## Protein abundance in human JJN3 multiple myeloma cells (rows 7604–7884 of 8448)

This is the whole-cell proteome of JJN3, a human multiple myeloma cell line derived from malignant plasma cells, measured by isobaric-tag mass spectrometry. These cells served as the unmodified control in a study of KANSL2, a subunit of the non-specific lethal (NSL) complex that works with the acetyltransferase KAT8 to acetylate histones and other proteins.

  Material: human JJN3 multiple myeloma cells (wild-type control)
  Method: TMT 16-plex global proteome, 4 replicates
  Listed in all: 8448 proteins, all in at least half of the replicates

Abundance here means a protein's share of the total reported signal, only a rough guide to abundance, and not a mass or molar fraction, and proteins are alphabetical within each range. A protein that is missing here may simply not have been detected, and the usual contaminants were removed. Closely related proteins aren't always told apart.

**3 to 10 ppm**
G1/S-specific cyclin-D2 (A0A6Q8PFP0); ATP-binding cassette sub-family C member 5 (ABCC5); Protein ABHD18 (ABHD18); Costars family protein ABRACL (ABRACL); Acyl-CoA-binding domain-containing protein 7 (ACBD7); Disintegrin and metalloproteinase domain-containing protein 23 (ADAM23); 1-acyl-sn-glycerol-3-phosphate acyltransferase beta (AGPAT2); Anaphase-promoting complex subunit 13 (ANAPC13); Ankyrin repeat domain-containing protein 16 (ANKRD16); AP-2 complex subunit sigma (AP2S1); AP-3 complex subunit beta-2 (AP3B2); Amyloid beta precursor protein binding family B member 2 (APBB2); ADP-ribosylation factor-like protein 5B (ARL5B).
Alpha-tubulin N-acetyltransferase 1 (ATAT1); BAR/IMD domain-containing adapter protein 2 (BAIAP2); RNA 5'-monophosphate methyltransferase (BCDIN3D); Class E basic helix-loop-helix protein 41 (BHLHE41); B-cell linker protein (BLNK); Bone morphogenetic protein 7 (BMP7); Biorientation of chromosomes in cell division protein 1 (BOD1); BLOC-1-related complex subunit 8 (BORCS8); BRI3-binding protein (BRI3BP); Bromodomain and WD repeat-containing protein 3 (BRWD3); Complement C1q tumor necrosis factor-related protein 3 (C1QTNF3); Uncharacterized protein C2orf42 (C2orf42); UPF0538 protein C2orf76 (C2orf76).
Cell adhesion molecule 1 (CADM1); Cullin-associated NEDD8-dissociated protein 2 (CAND2); Caspase-2 (CASP2); Coiled-coil alpha-helical rod protein 1 (CCHCR1); Cyclin-Y-like protein 1 (CCNYL1); CD276 antigen (CD276); CD99 antigen (CD99); M-phase inducer phosphatase 3 (CDC25C); CDC42 small effector protein 1 (CDC42SE1); Cyclin-dependent kinase inhibitor 3 (CDKN3); Cysteine-rich DPF motif domain-containing protein 1 (CDPF1); Cerebellar degeneration-related protein 2 (CDR2); Cadherin EGF LAG seven-pass G-type receptor 3 (CELSR3).
Centromere protein L (CENPL); Centromere protein P (CENPP); Centromere protein X (CENPX); Centrosomal protein of 68 kDa (CEP68); Inactive glycosyltransferase 25 family member 3 (CERCAM); Ceramide kinase (CERK); Carboxylesterase 3 (CES3); Coiled-coil-helix-coiled-coil-helix domain-containing protein 5 (CHCHD5); Chromatin accessibility complex protein 1 (CHRAC1); H(+)/Cl(-) exchange transporter 5 (CLCN5); C-type lectin domain family 7 member A (CLEC7A); Protein CLN8 (CLN8); Centlein (CNTLN).
COMM domain-containing protein 7 (COMMD7); Cyclic AMP-responsive element-binding protein 1 (CREB1); Chondroitin sulfate N-acetylgalactosaminyltransferase 2 (CSGALNACT2); Cathepsin O (CTSO); Disabled homolog 2 (DAB2); DAZ-associated protein 2 (DAZAP2); DDB1- and CUL4-associated factor 10 (DCAF10); DNA cross-link repair 1A protein (DCLRE1A); Diacylglycerol kinase theta (DGKQ); DnaJ homolog subfamily B member 4 (DNAJB4); UDP-N-acetylglucosamine--dolichyl-phosphate N-acetylglucosaminephosphotransferase (DPAGT1); D-aminoacyl-tRNA deacylase 2 (DTD2); Dual specificity protein phosphatase 7 (DUSP7).
EEF1A lysine methyltransferase 1 (EEF1AKMT1); Zinc phosphodiesterase ELAC protein 1 (ELAC1); ETS-related transcription factor Elf-4 (ELF4); ER membrane protein complex subunit 9 (EMC9); Endosome-associated-trafficking regulator 1 (ENTR1); Ephrin type-A receptor 4 (EPHA4); ERO1-like protein beta (ERO1B); Espin-like protein (ESPNL); Ecotropic viral integration site 5 protein homolog (EVI5); Proteinase-activated receptor 1 (F2R); Coagulation factor VIII (F8); Fatty acid desaturase 3 (FADS3); Protein FAM219A (FAM219A).
Protein FAM3A (FAM3A); Protein FAM50B (FAM50B); Fibrosin-1-like protein (FBRSL1); F-box/LRR-repeat protein 19 (FBXL19); F-box only protein 41 (FBXO41); FHF complex subunit HOOK-interacting protein 2B (FHIP2B); Ribitol 5-phosphate transferase FKRP (FKRP); Choline/ethanolamine transporter FLVCR1 (FLVCR1); Protein FMC1 homolog (FMC1/LUC7L2); Formin-like protein 3 (FMNL3); Dimethylaniline monooxygenase [N-oxide-forming] 4 (FMO4); Fibrous sheath-interacting protein 2 (FSIP2); Fizzy-related protein homolog (FZR1).
GRB2-associated-binding protein 2 (GAB2); Polypeptide N-acetylgalactosaminyltransferase 11 (GALNT11); Transcription factor GATA-4 (GATA4); Glucose-fructose oxidoreductase domain-containing protein 1 (GFOD1); Glucose-induced degradation protein 4 homolog (GID4); Glypican-1 (GPC1); G-protein coupled receptor-associated sorting protein 2 (GPRASP2); Glutamate receptor-interacting protein 1 (GRIP1); Glucoside xylosyltransferase 1 (GXYLT1); Hepatocyte nuclear factor 1-beta (HNF1B); Homer protein homolog 2 (HOMER2); Basement membrane-specific heparan sulfate proteoglycan core protein (HSPG2); Immediate early response 3-interacting protein 1 (IER3IP1).
Interferon-induced protein with tetratricopeptide repeats 3 (IFIT3); Interferon gamma receptor 1 (IFNGR1); Intraflagellar transport protein 56 (IFT56); Intraflagellar transport protein 57 homolog (IFT57); Inositol polyphosphate multikinase (IPMK); Interferon regulatory factor 7 (IRF7); Insulin receptor substrate 2 (IRS2); Inositol-trisphosphate 3-kinase B (ITPKB); BTB/POZ domain-containing protein KCTD20 (KCTD20); Protein moonraker (KIAA0753); Protein hinderin (KIAA1328); KICSTOR subunit 2 (KICS2); Kelch-like protein 26 (KLHL26).
KxDL motif-containing protein 1 (KXD1); LIM domain kinase 1 (LIMK1); Ligand of Numb protein X 2 (LNX2); Leucine-rich repeat-containing protein 45 (LRRC45); U7 snRNA-associated Sm-like protein LSm11 (LSM11); LYR motif-containing protein 2 (LYRM2); Melanoma-associated antigen 6 (MAGEA6); Mitogen-activated protein kinase kinase kinase kinase 3 (MAP4K3); Mitogen-activated protein kinase 12 (MAPK12); S-adenosylmethionine synthase isoform type-1 (MAT1A); Multiple coagulation factor deficiency protein 2 (MCFD2); Microcephalin (MCPH1); Mediator of RNA polymerase II transcription subunit 19 (MED19).
Probable methyltransferase-like protein 25 (METTL25); Microfibril-associated glycoprotein 3 (MFAP3); Sodium-dependent glucose transporter 1 (MFSD4B); Molybdate-anion transporter (MFSD5); E3 ubiquitin-protein ligase MGRN1 (MGRN1); [F-actin]-monooxygenase MICAL2 (MICAL2); MAP kinase-interacting serine/threonine-protein kinase 2 (MKNK2); Putative E3 ubiquitin-protein ligase makorin-4 (MKRN4P); Myeloid leukemia factor 2 (MLF2); Cobalamin trafficking protein CblD (MMADHC); Meiosis-specific nuclear structural protein 1 (MNS1); M-phase phosphoprotein 9 (MPHOSPH9); MORF4 family-associated protein 1 (MRFAP1).
Large ribosomal subunit protein mL63 (MRPL57); Myocardin-related transcription factor A (MRTFA); Methionine-R-sulfoxide reductase B3 (MSRB3); Transcription termination factor 2, mitochondrial (MTERF2); Phosphatidylinositol-3,5-bisphosphate 3-phosphatase MTMR4 (MTMR4); Peptide chain release factor 1-like, mitochondrial (MTRF1L); Multivesicular body subunit 12B (MVB12B); Unconventional myosin-Vb (MYO5B); Myb-related transcription factor, partner of profilin (MYPOP); SOSS complex subunit B1 (NABP2); Nuclear apoptosis-inducing factor 1 (NAIF1); Nuclear factor 1 X-type (NFIX); Magnesium transporter NIPA2 (NIPA2).
Nicotinamide/nicotinic acid mononucleotide adenylyltransferase 1 (NMNAT1); H/ACA ribonucleoprotein complex subunit 3 (NOP10); Transforming growth factor beta activator LRRC33 (NRROS); 2-oxoglutarate dehydrogenase-like, mitochondrial (OGDHL); ORM1-like protein 2 (ORMDL2); tRNA N6-adenosine threonylcarbamoyltransferase, mitochondrial (OSGEPL1); Inactive ubiquitin thioesterase OTULINL (OTULINL); Protein mono-ADP-ribosyltransferase PARP16 (PARP16); Retinal rod rhodopsin-sensitive cGMP 3',5'-cyclic phosphodiesterase subunit delta (PDE6D); Protein PET100 homolog, mitochondrial (PET100); Pyroglutamyl-peptidase 1 (PGPEP1); E3 SUMO-protein ligase PIAS3 (PIAS3); GPI-anchor transamidase component PIGU (PIGU).
Pleckstrin homology domain-containing family A member 5 (PLEKHA5); Pleckstrin homology domain-containing family M member 1 (PLEKHM1); Plexin domain-containing protein 2 (PLXDC2); Patatin-like phospholipase domain-containing protein 4 (PNPLA4); POC1 centriolar protein homolog A (POC1A); DNA polymerase epsilon subunit 2 (POLE2); Proteoglycan 4 (PRG4); Protein kinase C epsilon type (PRKCE/PRKCH); Proline-rich protein 5 (PRR5); Receptor-type tyrosine-protein phosphatase eta (PTPRJ); Peroxisomal membrane protein 4 (PXMP4); Protein preY, mitochondrial (PYURF); Ras-related protein Rab-3B (RAB3B).
Ras-specific guanine nucleotide-releasing factor RalGPS2 (RALGPS2); Rap guanine nucleotide exchange factor 4 (RAPGEF4); RNA-binding protein 38 (RBM38/RBM24); RNA-binding protein 4B (RBM4B/RBM4); Calcipressin-1 (RCAN1); Receptor expression-enhancing protein 1 (REEP1); Receptor expression-enhancing protein 3 (REEP3); N-acylglucosamine 2-epimerase (RENBP); RANBP2-like and GRIP domain-containing protein 8 (RGPD8/RGPD5); Rhomboid-related protein 4 (RHBDD1); Rho-related GTP-binding protein RhoB (RHOB); E3 ubiquitin-protein ligase Arkadia (RNF111); E3 ubiquitin-protein ligase RNF19A (RNF19A).
RING-box protein 2 (RNF7); X-linked retinitis pigmentosa GTPase regulator (RPGR); Ribonuclease P protein subunit p14 (RPP14); Ras-related GTP-binding protein A (RRAGA); Reticulon-1 (RTN1); Runt-related transcription factor 1 (RUNX1); Semaphorin-6D (SEMA6D); Small G protein signaling modulator 3 (SGSM3); SH2 domain-containing protein 3A (SH2D3A); SIN3-HDAC complex-associated factor (SINHCAF); Solute carrier family 25 member 16 (SLC25A16); Solute carrier family 25 member 36 (SLC25A36); Solute carrier family 25 member 45 (SLC25A45).
Solute carrier family 2, facilitated glucose transporter member 5 (SLC2A5); CMP-sialic acid transporter (SLC35A1); GDP-fucose transporter 1 (SLC35C1); Sodium/hydrogen exchanger 9 (SLC9A9); SLIT and NTRK-like protein 4 (SLITRK4); Sorting nexin-21 (SNX21); SPRY domain-containing protein 3 (SPRYD3); Serine racemase (SRR); Single-stranded DNA-binding protein 3 (SSBP3); Alpha-2,8-sialyltransferase 8B (ST8SIA2); Syntaxin-binding protein 6 (STXBP6); Sulfotransferase 1E1 (SULT1E1); STAGA complex 65 subunit gamma (SUPT7L).
Synaptotagmin-1 (SYT1); TATA box-binding protein-associated factor RNA polymerase I subunit B (TAF1B); TLR adapter interacting with SLC15A4 on the lysosome (TASL); Transforming growth factor beta regulator 1 (TBRG1); Tyrosine-protein kinase Tec (TEC); THAP domain-containing protein 3 (THAP3); TIR domain-containing adapter molecule 2 (TICAM2/TMED7); Transmembrane protein 181 (TMEM181); Transmembrane protein 223 (TMEM223); Transmembrane protein 238 (TMEM238); Transmembrane protein 242 (TMEM242); Transmembrane protein 51 (TMEM51); Transmembrane protein 87B (TMEM87B).
Transmembrane and ubiquitin-like domain-containing protein 2 (TMUB2); Quinone oxidoreductase PIG3 (TP53I3); Two pore channel protein 1 (TPCN1); TRAF3-interacting protein 1 (TRAF3IP1); Trafficking protein particle complex subunit 2B (TRAPPC2B/TRAPPC2); Tripartite motif-containing protein 3 (TRIM3); E3 ubiquitin-protein ligase TRIM37 (TRIM37); Tripartite motif-containing protein 46 (TRIM46); E3 ubiquitin-protein ligase TRIM8 (TRIM8); Tetraspanin-14 (TSPAN14); Testis-specific Y-encoded-like protein 2 (TSPYL2); Tetratricopeptide repeat protein 31 (TTC31); Tetratricopeptide repeat protein 9C (TTC9C).
Tubulin gamma-2 chain (TUBG2); Serine/threonine-protein kinase Kist (UHMK1); Uridine phosphorylase 1 (UPP1); Vesicle-associated membrane protein 2 (VAMP2); Very low-density lipoprotein receptor (VLDLR); WW domain binding protein VOPP1 (VOPP1); Vacuolar protein sorting-associated protein 37C (VPS37C); Actin nucleation-promoting factor WASL (WASL); WD repeat-containing protein 53 (WDR53); Protein KIBRA (WWC1); WW domain-containing oxidoreductase (WWOX); DNA repair protein complementing XP-A cells (XPA); Xylosyltransferase 2 (XYLT2).
Protein yippee-like 5 (YPEL5); Zinc finger and BTB domain-containing protein 10 (ZBTB10); mRNA decay activator protein ZFP36 (ZFP36); Zinc finger protein 92 homolog (ZFP92); Zinc finger protein ZFPM1 (ZFPM1); Zinc finger translocation-associated protein (ZFTA); Zinc finger protein 107 (ZNF107); Zinc finger protein 16 (ZNF16); Zinc finger protein 189 (ZNF189); Zinc finger protein 260 (ZNF260); Zinc finger protein 337 (ZNF337); Zinc finger protein 430 (ZNF430); Zinc finger protein 518A (ZNF518A).
Zinc finger protein 524 (ZNF524); Zinc finger protein 564 (ZNF564); Zinc finger protein 595 (ZNF595/ZNF519); Zinc finger protein 664 (ZNF664); Zinc finger protein 669 (ZNF669); Zinc finger protein 691 (ZNF691); Zinc finger protein 777 (ZNF777); Zinc finger and SCAN domain-containing protein 18 (ZSCAN18).